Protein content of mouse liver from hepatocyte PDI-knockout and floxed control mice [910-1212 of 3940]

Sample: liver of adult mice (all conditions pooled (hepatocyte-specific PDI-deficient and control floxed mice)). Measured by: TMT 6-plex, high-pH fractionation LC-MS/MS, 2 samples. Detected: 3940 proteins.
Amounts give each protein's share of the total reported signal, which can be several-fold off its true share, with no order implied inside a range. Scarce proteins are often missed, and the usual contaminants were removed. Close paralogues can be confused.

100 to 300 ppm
  Iron-sulfur clusters transporter ABCB7, mitochondrial (Abcb7) [Q61102]
  ATP-binding cassette sub-family C member 6 (Abcc6) [Q9R1S7]
  ATP-binding cassette sub-family E member 1 (Abce1) [P61222]
  Putative protein-lysine deacylase ABHD14B (Abhd14b) [Q8VCR7]
  BRISC complex subunit Abraxas 2 (Abraxas2) [Q3TCJ1]
  3-ketoacyl-CoA thiolase A, peroxisomal (Acaa1a) [Q921H8]
  Apoptotic chromatin condensation inducer in the nucleus (Acin1) [Q9JIX8]
  Peroxisomal succinyl-coenzyme A thioesterase (Acot4) [Q8BWN8]
  Peroxisomal acyl-coenzyme A oxidase 3 (Acox3) [Q9EPL9]
  Long-chain-fatty-acid--CoA ligase 4 (Acsl4) [Q9QUJ7]
  Acyl-CoA synthetase short-chain family member 3, mitochondrial (Acss3) [Q14DH7]
  Actin-related protein 2 (Actr2) [P61161]
  Adenylosuccinate synthetase isozyme 1 (Adss1) [P28650]
  Afadin (Afdn) [Q9QZQ1]
  Kynurenine formamidase (Afmid) [Q8K4H1]
  1-acyl-sn-glycerol-3-phosphate acyltransferase gamma (Agpat3) [Q9D517]
  S-adenosylhomocysteine hydrolase-like protein 1 (Ahcyl1/Ahcyl2) [Q80SW1]
  Activator of 90 kDa heat shock protein ATPase homolog 1 (Ahsa1) [Q8BK64]
  Dolichyl-phosphate beta-glucosyltransferase (Alg5) [Q9DB25]
  Annexin A11 (Anxa11) [P97384]
  Brefeldin A-inhibited guanine nucleotide-exchange protein 2 (Arfgef2) [A2A5R2]
  Actin-related protein 2/3 complex subunit 1B (Arpc1b) [Q9WV32]
  Arsenite methyltransferase (As3mt) [Q91WU5]
  Asialoglycoprotein receptor 1 (Asgr1) [P34927]
  Aspartate dehydrogenase domain-containing protein (Aspdh) [Q9DCQ2]
  Ubiquitin-like-conjugating enzyme ATG3 (Atg3) [Q9CPX6]
  Atlastin-3 (Atl3) [Q91YH5]
  Copper transport protein ATOX1 (Atox1) [O08997]
  Endoplasmic reticulum transmembrane helix translocase (Atp13a1) [Q9EPE9]
  Sodium/potassium-transporting ATPase subunit beta-1 (Atp1b1) [P14094]
  ATP synthase F(0) complex subunit e, mitochondrial (Atp5me) [Q06185]
  V-type proton ATPase subunit d 1 (Atp6v0d1) [P51863]
  V-type proton ATPase subunit B, brain isoform (Atp6v1b2) [P62814]
  Ataxin-2 (Atxn2) [O70305]
  Methylglutaconyl-CoA hydratase, mitochondrial (Auh) [Q9JLZ3]
  Beta-2-microglobulin (B2m) [P01887]
  Biliverdin reductase A (Blvra) [Q9CY64]
  Carbonic anhydrase 5A, mitochondrial (Ca5a) [P23589]
  Multifunctional protein CAD (Cad) [B2RQC6]
  Calumenin (Calu) [O35887]
  F-actin-capping protein subunit beta (Capzb) [P47757]
  Cysteine--tRNA ligase, cytoplasmic (Cars1) [Q9ER72]
  Calpastatin (Cast) [P51125]
  3-oxoacyl-[acyl-carrier-protein] reductase (Cbr4) [Q91VT4]
  Coiled-coil domain-containing protein 93 (Ccdc93) [Q7TQK5]
  CD2-associated protein (Cd2ap) [Q9JLQ0]
  Platelet glycoprotein 4 (Cd36) [Q08857]
  CDK5 regulatory subunit-associated protein 3 (Cdk5rap3) [Q99LM2]
  Carboxylesterase 1E (Ces1e) [Q64176]
  Complement factor H (Cfh) [P06909]
  MICOS complex subunit Mic19 (Chchd3) [Q9CRB9]
  Cysteine and histidine-rich domain-containing protein 1 (Chordc1) [Q9D1P4]
  CDGSH iron-sulfur domain-containing protein 1 (Cisd1) [Q91WS0]
  Cytoskeleton-associated protein 5 (Ckap5) [A2AGT5]
  C-type lectin domain family 4 member F (Clec4f) [P70194]
  ATP-dependent Clp protease proteolytic subunit, mitochondrial (Clpp) [O88696]
  Cytochrome c oxidase assembly factor 7 (Coa7) [Q921H9]
  COP9 signalosome complex subunit 4 (Cops4) [O88544]
  Ubiquinone biosynthesis monooxygenase COQ6, mitochondrial (Coq6) [Q8R1S0]
  Coronin-1A (Coro1a) [O89053]
  Coactosin-like protein (Cotl1) [Q9CQI6]
  Cytochrome c oxidase subunit 7C, mitochondrial (Cox7c) [P17665]
  Carnitine O-acetyltransferase (Crat) [P47934]
  Protein disulfide isomerase Creld1 (Creld1) [Q91XD7]
  Dipeptidyl peptidase 1 (Ctsc) [P97821]
  Procathepsin L (Ctsl) [P06797]
  Cullin-1 (Cul1) [Q9WTX6]
  Cullin-4A (Cul4a) [Q3TCH7]
  Steroid 17-alpha-hydroxylase/17,20 lyase (Cyp17a1) [P27786]
  Cytochrome P450 2D9 (Cyp2d9) [P11714]
  Cytochrome P450 4A10 (Cyp4a10) [O88833]
  Cytochrome P450 4B1 (Cyp4b1) [Q64462]
  Dynactin subunit 1 (Dctn1) [O08788]
  Probable ATP-dependent RNA helicase DDX17 (Ddx17) [Q501J6]
  Nucleolar RNA helicase 2 (Ddx21) [Q9JIK5]
  Deoxyribose-phosphate aldolase (Dera) [Q91YP3]
  2-oxoadipate dehydrogenase complex component E1 (Dhtkd1) [A2ATU0]
  Disks large homolog 1 (Dlg1) [Q811D0]
  DnaJ homolog subfamily A member 3, mitochondrial (Dnaja3) [Q99M87]
  DnaJ homolog subfamily B member 1 (Dnajb1) [Q9QYJ3]
  DnaJ homolog subfamily B member 11 (Dnajb11) [Q99KV1]
  DnaJ homolog subfamily C member 11 (Dnajc11) [Q5U458]
  DnaJ homolog subfamily C member 7 (Dnajc7) [Q9QYI3]
  Dihydropyrimidinase-related protein 2 (Dpysl2) [O08553]
  E3 ubiquitin-protein ligase DTX3L (Dtx3l) [Q3UIR3]
  Enoyl-CoA hydratase domain-containing protein 2, mitochondrial (Echdc2) [Q3TLP5]
  Proteasome adapter and scaffold protein ECM29 (Ecpas) [Q6PDI5]
  116 kDa U5 small nuclear ribonucleoprotein component (Eftud2) [O08810]
  Eukaryotic translation initiation factor 1A, X-chromosomal (Eif1ax) [Q8BMJ3]
  Eukaryotic translation initiation factor 2 subunit 3, X-linked (Eif2s3x/Eif2s3y) [Q9Z0N1]
  Eukaryotic translation initiation factor 4 gamma 2 (Eif4g2) [Q62448]
  Eukaryotic translation initiation factor 6 (Eif6) [O55135]
  Elongin-B (Elob) [P62869]
  ER membrane protein complex subunit 1 (Emc1) [Q8C7X2]
  Echinoderm microtubule-associated protein-like 4 (Eml4) [Q3UMY5]
  Glutamyl aminopeptidase (Enpep) [P16406]
  Band 4.1-like protein 2 (Epb41l2) [O70318]
  Epidermal growth factor receptor substrate 15 (Eps15) [P42567]
  Epidermal growth factor receptor substrate 15-like 1 (Eps15l1) [Q60902]
  Ethanolamine-phosphate phospho-lyase (Etnppl) [Q8BWU8]
  Ezrin (Ezr) [P26040]
  Fatty acid-binding protein, adipocyte (Fabp4) [P04117]
  FAS-associated factor 2 (Faf2) [Q3TDN2]
  rRNA 2'-O-methyltransferase fibrillarin (Fbl) [P35550]
  Fibrinogen alpha chain (Fga) [E9PV24]
  Ras GTPase-activating protein-binding protein 1 (G3bp1) [P97855]
  Cyclin-G-associated kinase (Gak) [Q99KY4]
  Galactokinase (Galk1) [Q9R0N0]
  Glucokinase regulatory protein (Gckr) [Q91X44]
  Vitamin K-dependent gamma-carboxylase (Ggcx) [Q9QYC7]
  Glycerate kinase (Glyctk) [Q8QZY2]
  GMP reductase 2 (Gmpr2) [Q99L27]
  Guanine nucleotide-binding protein G(i) subunit alpha-2 (Gnai2/Gnai1) [P08752]
  Glucosamine-6-phosphate deaminase 1 (Gnpda1) [O88958]
  Glucosamine 6-phosphate N-acetyltransferase (Gnpnat1) [Q9JK38]
  GrpE protein homolog 1, mitochondrial (Grpel1) [Q99LP6]
  Glutathione S-transferase Mu 5 (Gstm5) [P48774]
  Interferon-induced very large GTPase 1 (Gvin1) [Q80SU7]
  Histidine--tRNA ligase, mitochondrial (Hars2) [Q99KK9]
  Hepatoma-derived growth factor (Hdgf) [P51859]
  3'-5' exoribonuclease HELZ2 (Helz2) [E9QAM5]
  Adenosine 5'-monophosphoramidase HINT2 (Hint2) [Q9D0S9]
  Huntingtin-interacting protein 1-related protein (Hip1r) [Q9JKY5]
  Porphobilinogen deaminase (Hmbs) [P22907]
  Heterogeneous nuclear ribonucleoprotein A0 (Hnrnpa0) [Q9CX86]
  15-hydroxyprostaglandin dehydrogenase [NAD(+)] (Hpgd) [Q8VCC1]
  Hypoxanthine-guanine phosphoribosyltransferase (Hprt1) [P00493]
  17-beta-hydroxysteroid dehydrogenase type 6 (Hsd17b6) [Q9R092]
  (3R)-3-hydroxyacyl-CoA dehydrogenase (Hsd17b8) [P50171]
  3 beta-hydroxysteroid dehydrogenase/Delta 5-->4-isomerase type 3 (Hsd3b3) [P26150]
  Scaffold protein ILK (Ilk) [O55222]
  Inter-alpha-trypsin inhibitor heavy chain H2 (Itih2) [Q61703]
  Inter alpha-trypsin inhibitor, heavy chain 4 (Itih4) [A6X935]
  Inositol 1,4,5-trisphosphate-gated calcium channel ITPR2 (Itpr2) [Q9Z329]
  Ketohexokinase (Khk) [P97328]
  Kynureninase (Kynu) [Q9CXF0]
  L-2-hydroxyglutarate dehydrogenase, mitochondrial (L2hgdh) [Q91YP0]
  La-related protein 1 (Larp1) [Q6ZQ58]
  Galectin-3-binding protein (Lgals3bp) [Q07797]
  Galectin-9 (Lgals9) [O08573]
  Legumain (Lgmn) [O89017]
  Vesicular integral-membrane protein VIP36 (Lman2) [Q9DBH5]
  Lipopolysaccharide-responsive and beige-like anchor protein (Lrba) [Q9ESE1]
  Alpha-2-macroglobulin receptor-associated protein (Lrpap1) [P55302]
  Leucine-rich repeat-containing protein 47 (Lrrc47) [Q505F5]
  Leucine-rich repeat-containing protein 59 (Lrrc59) [Q922Q8]
  Putative RNA-binding protein Luc7-like 2 (Luc7l2) [Q7TNC4]
  Luc7-like protein 3 (Luc7l3) [Q5SUF2]
  Mitochondrial antiviral-signaling protein (Mavs) [Q8VCF0]
  Mannose-binding protein C (Mbl2) [P41317]
  Malectin (Mlec) [Q6ZQI3]
  Molybdenum cofactor biosynthesis protein 1 (Mocs1) [Q5RKZ7]
  Putative helicase MOV-10 (Mov10) [P23249]
  3-mercaptopyruvate sulfurtransferase (Mpst) [Q99J99]
  Large ribosomal subunit protein mL49 (Mrpl49) [Q9CQ40]
  Small ribosomal subunit protein mS26 (Mrps26) [Q80ZS3]
  Small ribosomal subunit protein mS27 (Mrps27) [Q8BK72]
  Metallothionein-2 (Mt2) [P02798]
  Cytochrome c oxidase subunit 2 (Mtco2) [P00405]
  Murinoglobulin-2 (Mug2) [P28666]
  Myosin-14 (Myh14) [Q6URW6]
  Unconventional myosin-XVIIIa (Myo18a) [Q9JMH9]
  NAD kinase 2, mitochondrial (Nadk2) [Q8C5H8]
  Alpha-soluble NSF attachment protein (Napa) [Q9DB05]
  ATP-dependent (S)-NAD(P)H-hydrate dehydratase (Naxd) [Q9CZ42]
  Nck-associated protein 1 (Nckap1) [P28660]
  BOS complex subunit NCLN (Ncln) [Q8VCM8]
  E3 ubiquitin-protein ligase NEDD4 (Nedd4) [P46935]
  Na(+)/H(+) exchange regulatory cofactor NHE-RF1 (Nherf1) [P70441]
  NLR family member X1 (Nlrx1) [Q3TL44]
  NmrA-like family domain-containing protein 1 (Nmral1) [Q8K2T1]
  Nucleolar protein 56 (Nop56) [Q9D6Z1]
  Puromycin-sensitive aminopeptidase (Npepps) [Q11011]
  Ribosyldihydronicotinamide dehydrogenase [quinone] (Nqo2) [Q9JI75]
  5'(3')-deoxyribonucleotidase, cytosolic type (Nt5c) [Q9JM14]
  NEDD8 ultimate buster 1 (Nub1) [P54729]
  NAD-capped RNA hydrolase NUDT12 (Nudt12) [Q9DCN1]
  Acyl-coenzyme A diphosphatase NUDT19 (Nudt19) [P11930]
  Nuclear pore complex protein Nup155 (Nup155) [Q99P88]
  Nuclear pore membrane glycoprotein 210 (Nup210) [Q9QY81]
  Nuclear transport factor 2 (Nutf2) [P61971]
  Obg-like ATPase 1 (Ola1) [Q9CZ30]
  Oxysterol-binding protein 1 (Osbp) [Q3B7Z2]
  Ubiquitin thioesterase OTUB1 (Otub1) [Q7TQI3]
  3-oxoacyl-[acyl-carrier-protein] synthase, mitochondrial (Oxsm) [Q9D404]
  Serine/threonine-protein kinase OSR1 (Oxsr1) [Q6P9R2]
  Protein kinase C and casein kinase II substrate protein 3 (Pacsin3) [Q99JB8]
  Serine/threonine-protein kinase PAK 2 (Pak2) [Q8CIN4]
  Palladin (Palld) [Q9ET54]
  Protein PALS2 (Pals2) [Q9JLB0]
  Phosphatidylcholine transfer protein (Pctp) [P53808]
  Prenylcysteine oxidase 1 (Pcyox1) [Q9CQF9]
  Ethanolamine-phosphate cytidylyltransferase (Pcyt2) [Q922E4]
  6-phosphofructo-2-kinase/fructose-2,6-bisphosphatase 1 (Pfkfb1) [P70266]
  6-phosphogluconolactonase (Pgls) [Q9CQ60]
  Membrane-associated progesterone receptor component 1 (Pgrmc1) [O55022]
  Phosphatidylinositol transfer protein alpha isoform (Pitpna) [P53810]
  Serum paraoxonase/lactonase 3 (Pon3) [Q62087]
  Inorganic pyrophosphatase 2, mitochondrial (Ppa2) [Q91VM9]
  Peptidyl-prolyl cis-trans isomerase F, mitochondrial (Ppif) [Q99KR7]
  Serine/threonine-protein phosphatase PP1-alpha catalytic subunit (Ppp1ca) [P62137]
  Serine/threonine-protein phosphatase 2A catalytic subunit alpha isoform (Ppp2ca) [P63330]
  Serine/threonine-protein phosphatase 4 regulatory subunit 3A (Ppp4r3a/Ppp4r3b) [Q6P2K6]
  Proteasome subunit beta type-2 (Psmb2) [Q9R1P3]
  Proteasome subunit beta type-4 (Psmb4) [P99026]
  26S proteasome non-ATPase regulatory subunit 14 (Psmd14) [O35593]
  Proteasome activator complex subunit 3 (Psme3) [P61290]
  Prostaglandin E synthase 2 (Ptges2) [Q8BWM0]
  Tyrosine-protein phosphatase non-receptor type 6 (Ptpn6) [P29351]
  Poly(U)-binding-splicing factor PUF60 (Puf60) [Q3UEB3]
  Transcriptional activator protein Pur-alpha (Pura) [P42669]
  Ras-related protein Rab-11B (Rab11b/Rab11a) [P46638]
  Ras-related protein Rab-14 (Rab14) [Q91V41]
  Ras-related protein Rab-18 (Rab18) [P35293]
  Ras-related protein Rab-5C (Rab5c) [P35278]
  Ankycorbin (Rai14) [Q9EP71]
  Histone-binding protein RBBP4 (Rbbp4) [Q60972]
  Retinol-binding protein 1 (Rbp1) [Q00915]
  All-trans-retinol 13,14-reductase (Retsat) [Q64FW2]
  Regulator of microtubule dynamics protein 2 (Rmdn2) [Q8BSE0]
  Large ribosomal subunit protein eL15 (Rpl15) [Q9CZM2]
  Large ribosomal subunit protein eL18 (Rpl18) [P35980]
  Large ribosomal subunit protein eL20 (Rpl18a) [P62717]
  Large ribosomal subunit protein uL14 (Rpl23) [P62830]
  Large ribosomal subunit protein eL27 (Rpl27) [P61358]
  Large ribosomal subunit protein uL4 (Rpl4) [Q9D8E6]
  Large ribosomal subunit protein eL6 (Rpl6) [P47911]
  Large ribosomal subunit protein uL30 (Rpl7) [P14148]
  Large ribosomal subunit protein P2 (Rplp2) [P99027]
  Dolichyl-diphosphooligosaccharide--protein glycosyltransferase subunit 2 (Rpn2) [Q9DBG6]
  Small ribosomal subunit protein uS17 (Rps11) [P62281]
  Small ribosomal subunit protein eS17 (Rps17) [P63276]
  Small ribosomal subunit protein uS10 (Rps20) [P60867]
  Small ribosomal subunit protein eS25 (Rps25) [P62852]
  Small ribosomal subunit protein uS7 (Rps5) [P97461]
  Small ribosomal subunit protein uS4 (Rps9) [Q6ZWN5]
  Ras suppressor protein 1 (Rsu1) [Q01730]
  RNA transcription, translation and transport factor protein (RTRAF) [Q9CQE8]
  RUN and FYVE domain-containing protein 1 (Rufy1) [Q8BIJ7]
  RuvB-like 2 (Ruvbl2) [Q9WTM5]
  Phosphatidylinositol-3-phosphatase SAC1 (Sacm1l) [Q9EP69]
  Scaffold attachment factor B1 (Safb) [D3YXK2]
  Lysosome membrane protein 2 (Scarb2) [O35114]
  Secernin-3 (Scrn3) [Q3TMH2]
  L-serine dehydratase/L-threonine deaminase (Sds) [Q8VBT2]
  Protein SEC13 homolog (Sec13) [Q9D1M0]
  SEC23-interacting protein (Sec23ip) [Q6NZC7]
  Protein transport protein Sec24A (Sec24a) [Q3U2P1]
  O-phosphoseryl-tRNA(Sec) selenium transferase (Sepsecs) [Q6P6M7]
  Septin-2 (Septin2) [P42208]
  Alpha-1-antitrypsin 1-4 (Serpina1d) [Q00897]
  Serine protease inhibitor A3K (Serpina3k) [P07759]
  Serine protease inhibitor A3N (Serpina3n) [Q91WP6]
  Serpin B6 (Serpinb6) [Q60854]
  Serpin H1 (Serpinh1) [P19324]
  Protein SET (Set) [Q9EQU5]
  Splicing factor 3A subunit 1 (Sf3a1) [Q8K4Z5]
  Splicing factor 3B subunit 1 (Sf3b1) [Q99NB9]
  Adapter Sh3bgrl (Sh3bgrl) [Q9JJU8]
  Sedoheptulokinase (Shpk) [Q9D5J6]
  Shootin-1 (Shtn1) [Q8K2Q9]
  Mitochondrial glutamate carrier 1 (Slc25a22) [Q9D6M3]
  Solute carrier family 2, facilitated glucose transporter member 2 (Slc2a2) [P14246]
  Acetyl-coenzyme A transporter 1 (Slc33a1) [Q99J27]
  Solute carrier organic anion transporter family member 1A1 (Slco1a1) [Q9QXZ6]
  Small nuclear ribonucleoprotein Sm D2 (Snrpd2) [P62317]
  Beta-1-syntrophin (Sntb1) [Q99L88]
  Sorbin and SH3 domain-containing protein 2 (Sorbs2) [Q3UTJ2]
  Serrate RNA effector molecule homolog (Srrt) [Q99MR6]
  Sulfotransferase 2A2 (Sult2a2) [P50236]
  Transgelin-2 (Tagln2) [Q9WVA4]
  Serine/threonine-protein kinase TAO3 (Taok3) [Q8BYC6]
  Antigen peptide transporter 2 (Tap2) [P36371]
  Tubulin-folding cofactor B (Tbcb) [Q9D1E6]
  Tubulin-specific chaperone cofactor E-like protein (Tbcel) [Q8C5W3]
  Transducin beta-like protein 2 (Tbl2) [Q9R099]
  Mitochondrial import inner membrane translocase subunit Tim13 (Timm13) [P62075]
  Transmembrane emp24 domain-containing protein 5 (Tmed5) [Q9CXE7]
  Transportin-1 (Tnpo1) [Q8BFY9]
  Mitochondrial import receptor subunit TOM40 homolog (Tomm40) [Q9QYA2]
  Torsin-1A-interacting protein 1 (Tor1aip1) [Q921T2]
  Tropomyosin alpha-3 chain (Tpm3) [P21107]
  Tropomyosin alpha-4 chain (Tpm4) [Q6IRU2]
  Thiopurine S-methyltransferase (Tpmt) [O55060]
  Tubulin alpha-4A chain (Tuba4a) [P68368]
  Tubulin beta-5 chain (Tubb5) [P99024]
  Twinfilin-1 (Twf1) [Q91YR1]
  Splicing factor U2AF 65 kDa subunit (U2af2) [P26369]
  SUMO-activating enzyme subunit 2 (Uba2) [Q9Z1F9]
  Ubiquitin-conjugating enzyme E2 N (Ube2n) [P61089]
  Ubiquitin carboxyl-terminal hydrolase isozyme L3 (Uchl3/Uchl4) [Q9JKB1]
  Ubiquitin carboxyl-terminal hydrolase isozyme L5 (Uchl5) [Q9WUP7]
  Ubiquitin recognition factor in ER-associated degradation protein 1 (Ufd1) [P70362]
  UDP-glucuronosyltransferase 1A9 (Ugt1a9/Ugt1a7) [Q62452]
  UDP-glucuronosyltransferase 3A2 (Ugt3a2) [Q8JZZ0]
  Cytochrome b-c1 complex subunit Rieske, mitochondrial (Uqcrfs1) [Q9CR68]
  Cytochrome b-c1 complex subunit 8 (Uqcrq) [Q9CQ69]
  Uroporphyrinogen decarboxylase (Urod) [P70697]
  Prefoldin subunit 3 (Vbp1) [P61759]
  Tryptophan--tRNA ligase, cytoplasmic (Wars1) [P32921]
  WW domain-binding protein 11 (Wbp11) [Q923D5]
  14-3-3 protein gamma (Ywhag) [P61982]
  Zinc finger ZZ-type and EF-hand domain-containing protein 1 (Zzef1) [Q5SSH7]